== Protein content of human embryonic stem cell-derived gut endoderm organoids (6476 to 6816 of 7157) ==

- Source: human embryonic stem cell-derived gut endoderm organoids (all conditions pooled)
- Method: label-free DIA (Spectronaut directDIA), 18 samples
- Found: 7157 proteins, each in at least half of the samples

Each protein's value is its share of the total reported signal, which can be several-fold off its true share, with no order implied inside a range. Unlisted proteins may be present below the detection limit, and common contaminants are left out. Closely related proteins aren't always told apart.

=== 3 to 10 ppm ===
gene	protein_id
ABL2	P42684
ABRAXAS1	Q6UWZ7
ACVR2B	Q13705
ALG13	A0A087WTT9
ANKRD11	Q6UB99
ANKRD16	Q6P6B7
ANTXR2	P58335
AP4E1	Q9UPM8
AP5B1	Q2VPB7
APBA2	Q99767
ARMCX2	Q7L311
ARNT	P27540
ARRB2	P32121
ASB1	Q9Y576
ATAD2B	Q9ULI0
ATG9A	Q7Z3C6
AUTS2	Q8WXX7
BBS9	A0A5F9ZGX9
BCOR	Q6W2J9
BHMT	Q93088
BMP2K	Q9NSY1
BRF2	Q9HAW0
BRSK2	Q8IWQ3
BTN2A1	Q7KYR7
C1RL	Q9NZP8
CACNB3	P54284
CAMSAP2	Q08AD1
CARD19	Q96LW7
CCDC102A	Q96A19
CCPG1	Q9ULG6
CENPU	Q71F23
CEP250	Q9BV73
CEP57	Q86XR8
CETN3	O15182
CHFR	Q96EP1
CINP	Q9BW66
CLCN3	P51790
CLSPN	Q9HAW4
CMIP	Q8IY22
COA1	Q9GZY4
COQ7	Q99807
COX7A2L	O14548
CPT1C	Q8TCG5
CPZ	Q66K79
CRTC3	Q6UUV7
CRY2	Q49AN0
CYFIP2	H7C229
DDX11	Q96FC9
DGLUCY	Q7Z3D6
DIP2A	Q14689
DNAL1	Q4LDG9
DNALI1	O14645
DOCK9	Q9BZ29
DOK1	Q99704
DOP1A	Q5JWR5
E2F5	C9JYE9
E4F1	Q66K89
EFNB2	P52799
ELMO2	Q96JJ3
ENGASE	Q8NFI3
ENSG00000260537	F6QDS0
EPN2	O95208
EPS8L1	Q8TE68
EVI5	O60447
EXOC6	Q8TAG9
FBXO38	Q6PIJ6
FBXW9	Q5XUX1
FGD4	Q96M96
FKRP	Q9H9S5
FOXP4	Q8IVH2
FRA10AC1	Q70Z53
GLTP	Q9NZD2
GMIP	Q9P107
GNPTAB	Q3T906
GRB14	Q14449
GSK3A	P49840
GSTA2	P09210
GTPBP2	Q9BX10
GULP1	Q9UBP9
HACE1	Q8IYU2
HBP1	O60381
HDAC3	O15379
HDDC3	Q8N4P3
HELB	Q8NG08
HPN	P05981
HRC	P23327
ID4	P47928
IFT52	Q9Y366
IGSF8	Q969P0
ILRUN	Q9H6K1
INSR	P06213
IRS2	Q9Y4H2
ISCU	Q9H1K1
ITGA3	P26006
ITSN2	Q9NZM3
KANSL2	Q9H9L4
KCTD12	Q96CX2
KCTD9	Q7L273
KDM5A	P29375
KDM5C	P41229
KIAA1586	Q9HCI6
KLHL11	Q9NVR0
KLHL25	Q9H0H3
KMT5C	Q86Y97
LGALS2	P05162
LONP2	Q86WA8
LPIN3	Q9BQK8
LRRC42	Q9Y546
LSM5	Q9Y4Y9
MACROD1	Q9BQ69
MAGI3	Q5TCQ9
MALT1	Q9UDY8
MAST3	O60307
MCAM	P43121
MEIS2	O14770
MELTF	P08582
METTL14	Q9HCE5
MICU1	Q9BPX6
MIEF1	Q9NQG6
MIS12	Q9H081
MITD1	Q8WV92
MKNK1	Q9BUB5
MMAA	Q8IVH4
MRGBP	Q9NV56
MRPL14	Q6P1L8
MTFR1L	Q9H019
MTHFS	P49914
MTMR3	Q13615
MUL1	Q969V5
MUS81	Q96NY9
MXI1	P50539
MYO5B	Q9ULV0
MYO9A	B2RTY4
NAA38	Q9BRA0
NADK	O95544
NDN	Q99608
NDOR1	Q9UHB4
NEDD4	P46934
NEK4	P51957
NHLRC3	Q5JS37
NLGN4X/NLGN1/NLGN4Y/…	Q8N0W4
NLRX1	Q86UT6
NSMAF	Q92636
NTHL1	P78549
OSBPL1A	Q9BXW6
OTUD5	Q96G74
PCNX3	Q9H6A9
PDZRN3	Q9UPQ7
PELI1	Q96FA3
PEX26	Q7Z412
PEX5	P50542
PHF21A	Q96BD5
PIGN	A0A1W2PNH8
PIK3CB	P42338
PITPNC1	Q9UKF7
PLCXD1	Q9NUJ7
PLPPR3	Q6T4P5
PLXNA2	O75051
PLXNA3	P51805
PM20D2	Q8IYS1
POC1B	Q8TC44
POLR1F	Q3B726
POLR2K	P53803
PPCDC	Q96CD2
PRAG1	Q86YV5
PRDM15	P57071
PRICKLE2	Q7Z3G6
PRPF40B	Q6NWY9
PTGFRN	Q9P2B2
PUS10	Q3MIT2
PYGO2	Q9BRQ0
RAB33B	Q9H082
RAD18	Q9NS91
RADIL	Q96JH8
RALGAPA1	Q6GYQ0
RANBP6	O60518
RASAL2	H0Y638
RBM41	Q96IZ5
RBM48	Q5RL73
RESF1	Q9HCM1
RFFL	Q8WZ73
RMC1	Q96DM3
RPS6KA6	Q9UK32
RTTN	Q86VV8
SAV1	Q9H4B6
SBF1	O95248
SCARA3	Q6AZY7
SCYL3	Q8IZE3
SDC1	P18827
SDCCAG8	Q86SQ7
SELENOS	Q9BQE4
SEMA4D	Q92854
SENP6	Q9GZR1
SERF1A	O75920
SFN	P31947
SLC30A6	Q6NXT4
SMG7	Q92540
SNAPC1	Q16533
SPECC1	Q5M775
SPINT2	O43291
SPIRE1	J3KNG6
STARD10	Q9Y365
STK25	O00506
STRADA	A0A1W2PQ00
TAF6L	Q9Y6J9
TANC2	Q9HCD6
TAOK2	Q9UL54
TBC1D20	Q96BZ9
TBC1D31	Q96DN5
TDRD3	Q9H7E2
TDRKH	Q9Y2W6
TEAD1	E9PKB7
TESMIN	Q9Y4I5
TEX264	Q9Y6I9
THEM6	Q8WUY1
THG1L	Q9NWX6
THUMPD2	Q9BTF0
TLCD1	Q96CP7
TMCO6	Q96DC7
TMEM134	Q9H6X4
TMEM237	Q96Q45
TNRC6A	Q8NDV7
TOPORS	Q9NS56
TOR2A	Q5JU69
TRDMT1	O14717
TRIM27	P14373
TRMT10A	Q8TBZ6
TTC5	Q8N0Z6
TTC7B	Q86TV6
TTC9	Q92623
TTF1	Q15361
TUBGCP6	Q96RT7
TYSND1	Q2T9J0
UBE2J2	Q8N2K1
UBR3	Q6ZT12
UEVLD	Q8IX04
USF2	Q15853
USP30	Q70CQ3
USP33	Q8TEY7
USP6NL	Q92738
UVSSA	Q2YD98
VPS50	Q96JG6
WASHC3	Q9Y3C0
WBP2	Q969T9
WDCP	Q9H6R7
WDR20	Q8TBZ3
WDR24	Q96S15
WDR83	Q9BRX9
WDR91	A4D1P6
WHR1	P49842
ZBTB17	Q13105
ZBTB40	Q9NUA8
ZBTB8A	Q96BR9
ZC3HAV1L	Q96H79
ZC4H2	Q9NQZ6
ZCCHC4	Q9H5U6
ZFP62	Q8NB50
ZFP64	Q9NTW7
ZFYVE16	Q7Z3T8
ZKSCAN3	Q9BRR0
ZNF124	Q15973
ZNF202	O95125
ZNF253	O75346
ZNF275	Q9NSD4
ZNF445	P59923
ZNF480	Q8WV37
ZNF507	Q8TCN5
ZNF512B	Q96KM6
ZNF566	Q969W8
ZNF587B	A0A494C1I7
ZNF614	Q8N883
ZNF649	Q9BS31
ZNF655	Q8N720
ZNF718	Q3SXZ3
ZNF784	Q8NCA9
ZNF865	P0CJ78
ZNF875	P10072
ZNF90	Q03938
ZSWIM3	Q96MP5
ZZZ3	Q8IYH5

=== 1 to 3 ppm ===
symbol	accession
ACAD10	Q6JQN1
AKAP1	Q92667
ANTXR1	Q9H6X2
APC	P25054
ATG2A	Q2TAZ0
CEP162	Q5TB80
CKAP2	Q8WWK9
CLCN6	P51797
COL9A3	Q14050
CYP27C1	Q4G0S4
DEPDC5	O75140
DHDDS	Q86SQ9
EDARADD	Q8WWZ3
EXPH5	Q8NEV8
FERRY3	Q9NQ89
FOXC1	Q12948
GPRIN2	O60269
HMGN3	Q15651
IFT20	Q8IY31
IL17RD	Q8NFM7
ISL1	P61371
KAT6A	Q92794
LARP1B	Q659C4
LMBR1	Q8WVP7
MBD4	O95243
MGAT5	Q09328
NF2	P35240
NFYC	Q13952
OTUD7B	Q6GQQ9
PDE3B/PDE3A	Q13370
PDRG1	Q9NUG6
PIGG	Q5H8A4
PIK3CA	P42336
PRKD3	O94806
RALGAPA2	Q2PPJ7
RAPH1	Q70E73
RC3H2	Q9HBD1
RNF14	Q9UBS8
SBNO2	Q9Y2G9
SEL1L3	Q68CR1
SELENOF	O60613
SKIL	P12757
SMOX	Q9NWM0
SNTB1	Q13884
SREBF2	Q12772
STK10	O94804
STK3	Q13188
STYXL2	Q5VZP5
TFDP2	Q14188
THSD4	Q6ZMP0
TK1	P04183
TMEM70	Q9BUB7
TRAF5	O00463
USP9Y	O00507
VKORC1L1	A0A3B3ISV4
ZBTB11	O95625
ZBTB14	O43829
ZBTB24	O43167
ZC3H3	Q8IXZ2
ZCRB1	Q8TBF4
ZNF420	Q8TAQ5